## Cdyl2 Chromodomain Y-like protein 2 in Mus musculus

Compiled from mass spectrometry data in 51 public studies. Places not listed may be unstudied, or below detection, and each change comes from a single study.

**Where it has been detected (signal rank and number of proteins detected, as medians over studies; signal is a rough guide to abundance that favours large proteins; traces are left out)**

- blood plasma; #1100 of 2400 (1 study)
- Th17 cells; #2600 of 6000 (1 study)
- ML-1 cells; #3200 of 7000 (1 study)
- marginal zone B cells; #2700 of 4900 (1 study)
- splenic marginal zone B cells; #2700 of 4900 (1 study)
- Th2 cells; #3400 of 7200 (2 studies, 2500 to 4300)
- T cells; #3700 of 7400 (1 study)
- CGR8 cells; #3400 of 6000 (1 study)
- activated splenocytes; #3100 of 5000 (1 study)
- cultured microglia; #3700 of 7000 (1 study)
- immortalized bone marrow-derived macrophages; #3300 of 5100 (1 study)
- embryonic stem cells; #3600 of 5700 (11 studies, middle half 3300 to 4200)
- CD8+ T cells; #4000 of 6900 (5 studies, 2400 to 4100)
- B cells; #4200 of 7500 (1 study)
- spleen B cells; #3600 of 5300 (1 study)
- lymph node T cells; #4300 of 7000 (1 study)
- cytotoxic T cells; #4100 of 6000 (1 study)
- MutuDC cells; #4200 of 6400 (1 study)
- bone marrow-derived macrophages; #4200 of 6100 (1 study)
- spermatogonia; #4600 of 7300 (1 study)
- cortical neurons; #5100 of 8600 (1 study)
- CD4+ T cells; #4700 of 7100 (4 studies, 3600 to 5200)
- spermatocytes; #4800 of 7000 (1 study)

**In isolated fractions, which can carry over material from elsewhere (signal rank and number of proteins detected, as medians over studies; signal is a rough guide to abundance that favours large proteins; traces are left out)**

- embryonic stem cells, mitotic chromosomes; #790 of 3100 (1 study)
- embryonic stem cells, nucleus; #840 of 3100 (1 study)
- embryonic stem cells, chromatin; #1900 of 7900 (1 study)

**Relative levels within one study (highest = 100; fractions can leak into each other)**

- cultured microglia 100, BV-2 cells 7, microglia 7
- fractions of neural stem cells: nucleus 100, whole 15

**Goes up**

- anti-IgM + IL-4 (40 h) vs naive, in B cells purified from lymph nodes of adult C57BL/6 mice: 1.7× (n=3)
- CD3/CD28 stimulation for 48 h vs not stimulated, Foxk1 knockout, in CD8+ T cells from wild-type mice: 2.9× (n=4)
- CYLD-deficient vs wild-type, day 3 of reprogramming, in mouse embryonic fibroblasts and early iPSC colonies during reprogramming with Yamanaka factors: 2.7× (n=3)
- CYLD-deficient vs wild-type, day 4 of reprogramming, in mouse embryonic fibroblasts and early iPSC colonies during reprogramming with Yamanaka factors: 2.8× (n=3)
- 2i + LIF medium vs serum + LIF medium, in chromatin purified by SPACE from 46C mouse embryonic stem cells: 2× (n=2)
- CDAHFD vs regular chow, in liver of mice: quantified only in CDAHFD (n=6)
- 4 weeks vs 1 week of age, in spleen of C57BL/6J mice: 2.2× (n=10)

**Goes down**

- activated vs naive, in primary B cells from mouse lymph nodes: 4.8× (n=3)
- LPS and IL-4 (24 h) vs naive, in CD19+ B cells sorted from lymph nodes of adult C57BL/6 mice: 2× (n=3)
- SGC-0946 vs DMSO, in mouse CD8 T cells activated and expanded in culture for 8 days: 1.5× (n=4)
- 24 h of epiblast-like cell induction vs untreated, in mouse embryonic stem cells (E14TG2a) differentiated towards epiblast-like cells: 2.3× (n=4)
- 48 h of epiblast-like cell induction vs untreated, in mouse embryonic stem cells (E14TG2a) differentiated towards epiblast-like cells: 5.9× (n=4)
- serum/LIF steady state vs 2iL ground state, in mouse E14Tg2a embryonic stem cells: 3.7× (n=3)
- epiblast-like stem cells (72 h) vs 2iL ground state, in mouse E14Tg2a embryonic stem cells: 2.9× (n=3)
- 2iL to serum/LIF for 3 days vs 2iL, in mouse E14Tg2a embryonic stem cells: 2.6× (n=3)
- 2iL to serum/LIF for 7 days vs 2iL, in mouse E14Tg2a embryonic stem cells: 1.7× (n=3)
- 48 h vs 0 h, in mouse embryonic stem cell-derived gastruloids: quantified only in 0 h (n=3)
- 72 h vs 0 h, in mouse embryonic stem cell-derived gastruloids: quantified only in 0 h (n=3)
- 96 h vs 0 h, in mouse embryonic stem cell-derived gastruloids: quantified only in 0 h (n=3)
- 120 h vs 0 h, in mouse embryonic stem cell-derived gastruloids: quantified only in 0 h (n=3)
- early pachytene vs zygotene spermatocytes, in sorted male germ cells from mouse testis: 1.6× (n=3)

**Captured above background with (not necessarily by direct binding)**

- flow-sorted mitotic chromosomes vs mitotic lysate pellet, in mitotic lysate pellet of metaphase-arrested mouse E14Tg2a embryonic stem cells: 5.2× (n=3)
- H3K9me3-targeted ProtA-Turbo vs IgG-targeted control, in Suv39h wild-type cells, in streptavidin pull-downs after antibody-targeted ProtA-Turbo biotinylation in mouse embryonic stem cells: 4.3× (n=2)
- H3K9me3-targeted ProtA-Turbo vs IgG-targeted control, in Suv39h1/2 double knockout cells, in streptavidin pull-downs after antibody-targeted ProtA-Turbo biotinylation in mouse embryonic stem cells: 2.4× (n=3)
- PROX1 pull-down vs control IgG, in anti-PROX1 and control IgG chromatin pull-downs from crosslinked nuclear extracts of liver of adult C57BL/6N mice: quantified only in PROX1 (n=4)

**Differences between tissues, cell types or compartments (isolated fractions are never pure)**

- nucleus vs whole cell input, in mouse neural stem cells: 6.5× higher (n=4)
- nucleus vs cytosol, in mouse neural stem cells: quantified only in nucleus (n=4)

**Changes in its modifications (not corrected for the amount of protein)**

- S111 phosphorylation (Q9D5D8): 4OHT induction of cRAF-ErT2 (2 h) vs non-induced, both with DMSO, in Erk1-knockout, Erk2-null mouse embryonic stem cells expressing analogue-sensitive Erk2 Q103A and inducible cRAF-ErT2: 1.5× lower (n=3)